50S ribosomal protein L9 (rplI), Citrobacter rodentium [D2TN35]

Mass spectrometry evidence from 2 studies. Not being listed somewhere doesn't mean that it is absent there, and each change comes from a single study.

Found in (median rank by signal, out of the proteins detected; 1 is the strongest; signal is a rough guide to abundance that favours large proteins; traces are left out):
colon epithelium (Mus musculus with Citrobacter rodentium) — #3900 of 6300 (1 study)

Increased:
EpCAM+ colonic epithelial cells sorted from distal colon of C57BL/6 mice | wild-type C. rodentium-attached cells (6 dpi) vs uninfected | 32-fold (n=3)
EpCAM+ colonic epithelial cells sorted from distal colon of C57BL/6 mice | CRM12 C. rodentium-attached cells (6 dpi) vs uninfected | 9.2-fold (n=3)
EpCAM+ colonic epithelial cells sorted from distal colon of C57BL/6 mice | C. rodentium-attached vs non-attached cells, wild-type infection at 6 dpi | 15-fold (n=3)
EpCAM+ colonic epithelial cells sorted from distal colon of C57BL/6 mice | C. rodentium-attached vs non-attached cells, CRM12 infection at 6 dpi | 4.7-fold (n=3)